Title: Cell wall proteins of apical stem internodes of sugarcane (Saccharum hybrid SP80-3280) extracted by vacuum infiltration

Internodes 1 to 3 from the top of 7-month-old sugarcane stalks are young, still-developing stem tissue. They were infiltrated under vacuum with calcium chloride and then lithium chloride solutions, and the wall-associated proteins were collected by low-speed centrifugation without grinding. Proteins were identified against a sugarcane expressed-sequence-tag database, so many annotations come from sorghum or maize homologs.

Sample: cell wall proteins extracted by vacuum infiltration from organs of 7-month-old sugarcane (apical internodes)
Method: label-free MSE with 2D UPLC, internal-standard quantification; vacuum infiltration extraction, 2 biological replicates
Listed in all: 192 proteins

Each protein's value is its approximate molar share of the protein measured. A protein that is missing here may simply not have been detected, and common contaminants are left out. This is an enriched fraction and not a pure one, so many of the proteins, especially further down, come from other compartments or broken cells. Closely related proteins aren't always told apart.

SCCCRT1001G12 (bacterial-induced peroxidase precursor): 6.1%; SCCCLR1C05G08 (peroxidase atp6a): 4.8%; SCCCRZ1002B03 (tpa: class iii peroxidase 39 precursor): 4.2%; SCEPRZ1011A06 (peroxidase 72 precursor): 4.1%; SCCCCL3001B10.b (b chain semi-active e176q mutant of rice a plant - glucosidase): 3.6%; SCCCCL4009F05 (beta-d-xylosidase 4-like): 3.5%; SCJFRZ2011B07 (subtilisin-like protease-like): 2.8%; SCEZRZ3015E11 (basic endochitinase c precursor): 2.4%.
SCJFRZ2013F04 (peroxidase 24 precursor): 2.3%; SCBGRT1047G10 (rhicadhesin receptor precursor): 2.3%; SCEQHR1082B01: 2.2%; SCEQRT1024D03 (peroxidase 24 precursor): 2%; SCACLR2029D05 (loc100285305 precursor): 1.7%; SCEQLR1093F09 (glycosyl hydrolase family 3 n terminal domain containing expressed): 1.5%; SCVPRZ2035F03 (peroxidase 2-like): 1.5%; SCCCLB1004B09 (peroxidase 39 precursor): 1.5%.
SCCCAD1001C08 (peroxidase 42 precursor): 1.4%; SCQSAM1030G04 (beta-d-xylosidase 4-like): 1.4%; SCAGLR2018C03 (copper ion binding protein): 1.3%; SCCCCL5004G07 (glycoside family 28 precursor): 1.3%; SCQSRT1034D03 (loc100282597 precursor): 1.3%; SCQSST3114C09 (peroxidase 2 precursor): 1.2%; SCSGLR1084A12 (hypothetical protein SORBIDRAFT_01g004270) from Sorghum bicolor: 1.1%; SCCCRZ1C01H06 (hypothetical protein SORBIDRAFT_08g001950) from Sorghum bicolor: 0.99%.
SCJFRT2057F03 (hypothetical protein SORBIDRAFT_06g016860) from Sorghum bicolor: 0.93%; SCAGFL1089C05 (hypothetical protein SORBIDRAFT_08g018710) from Sorghum bicolor: 0.85%; SCAGLR1064H08 (aspartic proteinase nepenthesin-1 precursor): 0.81%; SCVPRZ3029G05 (basic class iii chitinase hib3b): 0.74%; SCRFLR1034D04 (fasciclin-like arabinogalactan protein 11-like): 0.73%; SCEZLB1007D07 (polyphenol oxidase): 0.71%; SCCCRZ3002G10 (tpa: cystatin): 0.7%; SCUTLR1037C07 (alpha-galactosidase precursor): 0.69%.
SCQGLR1041H04 (aquaporin pip2-1): 0.68%; SCCCST1004B07 (subtilisin-like protease precursor): 0.68%; SCCCLR1C08B02 (lipid transfer protein): 0.66%, found in 1 of 2; SCCCCL6004H07 (beta-galactosidase expressed): 0.66%; SCCCLR2003G06 (thaumatin-like cytokinin-binding expressed): 0.61%; SCUTHR1063E12 (peroxidase 52 precursor): 0.61%; SCEPAM1021H07 (loc100281206 precursor): 0.56%; SCCCCL4009G04 (hypothetical protein SORBIDRAFT_01g004270) from Sorghum bicolor: 0.54%.
SCCCLR1C01H05 (serine carboxypeptidase precursor): 0.5%; SCCCRT1003B03 (hypothetical protein SORBIDRAFT_10g003930) from Sorghum bicolor: 0.5%; SCSGLR1084C03 (r40c1 protein - rice): 0.48%; SCCCLR1022B11 (cysteine protease 1 precursor): 0.48%; SCRLAD1042E05 (hypothetical protein SORBIDRAFT_09g002740) from Sorghum bicolor: 0.48%; SCUTSD2028D10.b (bowman-birk type wound-induced proteinase inhibitor wip1 precursor): 0.47%; SCCCCL3001E03.b (xylogen protein 1): 0.46%, found in 1 of 2; SCBFFL4112F05 (chemocyanin precursor): 0.45%.
SCVPRZ2038B09 (aspartic proteinase nepenthesin-1 precursor): 0.45%; SCBGLR1023A04 (blue copper-binding): 0.44%; SCVPLR1049D04 (aspartic proteinase nepenthesin-1 precursor): 0.43%; SCEZRZ3016H03 (serine carboxypeptidase 1 precursor): 0.43%; SCEQRT2030A04 (peroxidase 39 precursor): 0.42%; SCCCLR1072B04 (glyceraldehyde 3-phosphate dehydrogenase): 0.41%; SCVPLR2027A11 (air12 precursor): 0.41%; SCQSRT2034G08 (alpha-galactosidase expressed): 0.4%.
SCVPRT2073C10 (win1 precursor): 0.4%, found in 1 of 2; SCCCRZ1001H02 (lipid binding protein): 0.4%; SCAGFL1089C03 (glutathione s-transferase gstf2): 0.39%, found in 1 of 2; SCQGLR1062D04 (udp-glucose pyrophosphorylase): 0.37%, found in 1 of 2; SCSBRT3039A04 (hevamine-a precursor): 0.37%; SCCCLR2001D01 (histone h4): 0.35%, found in 1 of 2; SCEZRZ3099G01 (uncharacterized protein LOC100193089) from Zea mays: 0.35%, found in 1 of 2; SCJLRT1020C03 (glycosyl hydrolase family 38 expressed): 0.34%.
SCACAM2042B09 (loc100283161 precursor): 0.34%; SCEZLR1031E10 (translationally-controlled tumor protein): 0.33%; SCRUAD1063C06 (polygalacturonase inhibitor precursor): 0.33%, found in 1 of 2; SCCCSB1003H06 (uncharacterized protein LOC100191418 precursor) from Zea mays: 0.32%; SCJLLR1054B02 (beta-tubulin 4): 0.32%; SCEQLB1067F01 (vegetative storage protein pni288): 0.32%; SCCCLR1048F06 (phospholipid transfer protein 1): 0.3%, found in 1 of 2; SCCCRZ3097D07 (hypothetical protein SORBIDRAFT_02g030940) from Sorghum bicolor: 0.3%, found in 1 of 2.
SCVPRT2077C05 (nucellin-like aspartic protease): 0.3%, found in 1 of 2; SCEPAM1051D07 (polyphenol oxidase): 0.28%; SCCCCL2001B01.b (gda1 cd39 family expressed): 0.28%; SCEZLB1007A09 (glycosyl hydrolase family 3 n terminal domain containing expressed): 0.27%; PYGM (Glycogen phosphorylase, muscle form) from Oryctolagus cuniculus: 0.27%; SCRUFL3062D08 (bowman-birk type trypsin inhibitor): 0.27%, found in 1 of 2; SCEQLB1066E08 (loc100284659 precursor): 0.27%; SCCCHR1002F08 (prolyl carboxypeptidase like protein precursor): 0.26%.
SCEPLR1051E09 (pop3 peptide): 0.26%, found in 1 of 2; SCCCRZ1002F06 (unknown) from Zea mays: 0.26%, found in 1 of 2; SCCCRZ1001E09 (uncharacterized protein LOC100191561) from Zea mays: 0.26%; SCCCCL4004C11 (malate dehydrogenase): 0.25%; SCSGRT2065E07.b (xylanase inhibitor protein 1-like): 0.25%; SCCCLR1075G03: 0.24%, found in 1 of 2; SCCCRZ2002G09 (lipid binding protein): 0.24%, found in 1 of 2; SCSBLB1033B10 (disease resistance response protein 206-like): 0.24%.
SCVPRZ3029F03 (lustrin a-like): 0.24%; SCJFST1012D03 (mannosylglycoprotein endo-beta-mannosidase-like): 0.23%; SCRFFL5039E01 (hypothetical protein SORBIDRAFT_03g007230) from Sorghum bicolor: 0.23%; SCVPLR2012E01 (aspartic proteinase nepenthesin-1 precursor): 0.22%, found in 1 of 2; SCCCLB1C03G10 (-dimethylmalate lyase-like isoform 1): 0.22%, found in 1 of 2; SCCCCL4001D06 (hypothetical protein SORBIDRAFT_10g007690) from Sorghum bicolor: 0.21%; SCEQRT1033D01 (loc100284565 precursor): 0.21%, found in 1 of 2; SCJFRZ2009E12 (subtilisin-like protease-like): 0.2%.
SCRUAD1063B05 (hypothetical protein SORBIDRAFT_06g023450) from Sorghum bicolor: 0.19%; SCEZRZ3127C02 (nucleoid dna-binding-like protein): 0.19%, found in 1 of 2; SCEQRT2093B12 (aspartic proteinase asp1 precursor): 0.19%, found in 1 of 2; SCJLLR1033F07 (2-cys peroxiredoxin bas1): 0.18%, found in 1 of 2; SCCCLR2C03D05 (superoxide dismutase 2): 0.18%, found in 1 of 2; SCSGFL4C03C08 (disease resistance response protein 206): 0.17%; SCACSB1036B05 (ectonucleotide pyrophosphatase phosphodiesterase 1): 0.17%; SCCCST1007G10 (hypothetical protein SORBIDRAFT_05g022620) from Sorghum bicolor: 0.17%, found in 1 of 2.
SCQGST1032H01 (predicted protein) from Hordeum vulgare: 0.17%; SCQGSB1083B11 (aspartic proteinase nepenthesin-1 precursor): 0.16%, found in 1 of 2; SCBFLR1039A03 (polyphenol oxidase): 0.16%, found in 1 of 2; SCRFFL4006E01 (drepp4 protein): 0.16%, found in 1 of 2; SCSGAM2103F11 (heparanase-like protein 2 precursor): 0.16%; SCCCRZ2003A07 (aminopeptidase m): 0.15%; SCCCLB1001G04 (hypothetical protein SORBIDRAFT_03g027650) from Sorghum bicolor: 0.15%, found in 1 of 2; SCSGLR1045A10 (hypothetical protein SORBIDRAFT_07g005420) from Sorghum bicolor: 0.15%, found in 1 of 2.
SCRFHR1006G03 (chemocyanin precursor): 0.15%, found in 1 of 2; SCEPRT2044F09: 0.15%, found in 1 of 2; SCQSRZ3037D06 (ferredoxin--nadp leaf isozyme): 0.15%, found in 1 of 2; SCCCRZ2004B02 (drepp4 protein): 0.15%, found in 1 of 2; SCVPRT2080B07 (thaumatin-like protein precursor): 0.14%, found in 1 of 2; SCJFRZ2029D05 (gda1 cd39 family protein): 0.14%, found in 1 of 2; SCQGHR1010B02 (osmotin-like protein precursor): 0.14%; SCQGLR2025F01 (membrane protein): 0.14%.
SCEZRZ3015A12 (hypothetical protein SORBIDRAFT_04g027700) from Sorghum bicolor: 0.14%, found in 1 of 2; SCQGLR1062E12 (glyoxalase i): 0.14%, found in 1 of 2; SCJLRT1019E02 (probable serine protease eda2-like): 0.14%, found in 1 of 2; SCEZRZ3016E11 (hypothetical protein SORBIDRAFT_05g022620) from Sorghum bicolor: 0.14%, found in 1 of 2; SCBGLR1023G11 (nucleoid dna-binding protein cnd41-like): 0.14%, found in 1 of 2; SCSGSB1007C09 (alpha-l-arabinofuranosidase c-terminus family expressed): 0.13%, found in 1 of 2; SCCCCL4003F09 (xylanase inhibitor protein 1 precursor): 0.13%, found in 1 of 2; SCEZLB1009H05 (hypothetical protein OsI_11626) from Oryza sativa: 0.13%.
SCCCRZ2C03D05 (glutamate decarboxylase): 0.13%, found in 1 of 2; SCAGLR2033E03 (aquaporin pip1-2): 0.13%; SCEZRZ1016D05 (polyphenol oxidase): 0.13%, found in 1 of 2; SCJFRZ1007G12 (superoxide dismutase 2): 0.13%, found in 1 of 2; SCSGLR1025E03 (pectinesterase 3-like): 0.13%; SCCCRZ1001B08 (triosephosphate cytosolic): 0.13%, found in 1 of 2; SCACST3160F03 (ubiquitin 2): 0.12%, found in 1 of 2; SCCCLR1022B08 (udp-glucose 6- expressed): 0.12%, found in 1 of 2.
SCCCCL3002E11.b (tpa: class iii peroxidase 14 precursor): 0.12%, found in 1 of 2; SCCCLR1C06D03 (alpha-l-fucosidase 1 precursor): 0.12%, found in 1 of 2; SCJFST1015D05 (hypothetical protein SORBIDRAFT_05g022600) from Sorghum bicolor: 0.12%; SCSGHR1071E06 (histone h4): 0.12%, found in 1 of 2; SCMCCL6051E03 (lysosomal alpha-mannosidase-like): 0.12%, found in 1 of 2; SCJLRT1013C01 (phenylalanine ammonia-lyase): 0.12%, found in 1 of 2; SCBGLR1003C11 (lysosomal alpha-mannosidase-like): 0.11%, found in 1 of 2; SCJFLR1073H09 (enolase 1): 0.11%, found in 1 of 2.
SCUTST3152F08 (blue copper protein precursor): 0.11%, found in 1 of 2; SCCCCL3001F10.b (phosphoenolpyruvate carboxylase): 0.11%, found in 1 of 2; SCCCCL4017E12 (hypothetical protein SORBIDRAFT_05g027350) from Sorghum bicolor: 0.11%, found in 1 of 2; SCEZAM2035C11 (pectin methylesterase): 0.1%, found in 1 of 2; SCCCCL3120G07 (heat shock cognate 70 kda protein 4-like isoform 1): 0.1%, found in 1 of 2; SCBFRZ2017C11: 0.1%, found in 1 of 2; SCRURT2012C09 (zeamatin-like protein): 0.1%, found in 1 of 2; SCEZLB1013B06 (aspartic proteinase nepenthesin-1-like): 0.1%, found in 1 of 2.
SCCCRT1003G09 (isoform 1): 0.098%; SCRFRZ3054A09 (peroxidase 52 precursor): 0.096%, found in 1 of 2; SCSFRT2068B05: 0.095%, found in 1 of 2; SCEQRT1025E03 (cysteine proteinase inhibitor): 0.094%, found in 1 of 2; SCSGLR1025B11 (probable polygalacturonase-like): 0.092%; SCEZLR1052H01 (dirigent-like protein pdir3): 0.088%, found in 1 of 2; SCVPLB1016F07 (polyphenol oxidase): 0.087%, found in 1 of 2; SCVPLB1020E07 (elongation factor 1-alpha): 0.087%, found in 1 of 2.
SCEQRT3C03E06 (xyloglucan endotransglycosylase): 0.082%, found in 1 of 2; SCBFLR1083E01 (glycosyl hydrolases family 38 expressed): 0.081%, found in 1 of 2; SCJFRT1062D12.b (xylanase inhibitor protein 1 precursor): 0.077%, found in 1 of 2; SCCCRZ1002G07 (sucrose synthase 2): 0.073%, found in 1 of 2; SCCCLR1079C11 (drepp2 protein): 0.072%, found in 1 of 2; SCUTLR1037C05 (germin-like protein 6a): 0.071%, found in 1 of 2; SCCCRT1002E09 (serine carboxypeptidase 2-like): 0.069%, found in 1 of 2; SCCCRT1C05A07 (beta-hexosaminidase subunit b2-like): 0.066%, found in 1 of 2.
SCSFHR1046B06 (loc732784 precursor): 0.065%, found in 1 of 2; SCRURT2005E11 (hypothetical protein SORBIDRAFT_10g029260) from Sorghum bicolor: 0.065%, found in 1 of 2; SCUTLR1037F10 (glutathione s- c-terminal domain containing protein): 0.064%, found in 1 of 2; SCVPRT2081E09 (endo- -beta-glucanase 2-like): 0.059%, found in 1 of 2; SCEPAM1021C06 (ribosome-inactivating protein): 0.056%, found in 1 of 2; SCCCCL3120C04 (superoxide dismutase 2): 0.056%, found in 1 of 2; SCCCRZ2C03F12 (tubulin alpha-3 chain): 0.056%, found in 1 of 2; SCCCCL3120A04 (loc100285111 precursor): 0.054%, found in 1 of 2.
SCCCCL3120B01 (fructokinase-2): 0.054%, found in 1 of 2; SCCCCL3004C10.b (transaminase transferring nitrogenous groups): 0.053%, found in 1 of 2; SCUTLR1037D04 (methyl binding domain106): 0.053%, found in 1 of 2; SCCCRZ2001B07 (gda1 cd39 family expressed): 0.052%; SCJLRT1014H01 (monodehydroascorbate reductase): 0.052%, found in 1 of 2; SCVPRT2073B08 (pathogenesis-related maize seed protein): 0.051%, found in 1 of 2; SCEPLR1051B04 (fasciclin-like arabinogalactan-protein): 0.049%, found in 1 of 2; SCMCRT2087E02 (loc100282604 precursor): 0.048%, found in 1 of 2.
SCEPRZ1009D10 (pectinesterase ppe8b): 0.048%, found in 1 of 2; SCQSLB1049C07 (glutathione s-transferase gstf2): 0.045%, found in 1 of 2; SCCCLR1C07B06 (gamma-glutamyl hydrolase precursor): 0.04%, found in 1 of 2; SCRLRZ3042B09 (aspartic proteinase nepenthesin-1-like): 0.039%, found in 1 of 2; SCCCRT1003F01 (cytosolic glutathione reductase): 0.037%, found in 1 of 2; SCAGLR1021F11: 0.035%, found in 1 of 2; SCEQRT2092B03 (heparanase-like protein 2 precursor): 0.03%, found in 1 of 2; SCCCLR2C01H02 (endo- -beta-d-glucanase precursor): 0.023%, found in 1 of 2.

Class III peroxidases dominate the top of the list, including a homolog of Arabidopsis Prx72. These enzymes are linked to lignin polymerisation and cross-linking in maturing stem walls. Glycoside hydrolases such as beta-D-xylosidase and a GH28 polygalacturonase, together with subtilisin-like proteases, are also prominent. Values are molar percentages of the total protein quantified in the sample, not absolute amounts.